# Sus scrofa NP_001231072.1 – sorcin isoform 2

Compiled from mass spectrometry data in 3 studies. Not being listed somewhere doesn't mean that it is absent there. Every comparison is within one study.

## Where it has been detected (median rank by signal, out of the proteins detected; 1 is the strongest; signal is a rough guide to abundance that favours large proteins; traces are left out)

muscle satellite cells | #900 of 2700 (1 study)
skeletal muscle | #1100 of 2100 (1 study)
heart | #1100 of 1700 (1 study)

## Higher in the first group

DMD exon 52 deletion vs wild type, younger than 1 week — skeletal muscle of domestic pigs — 2.1-fold (n=4)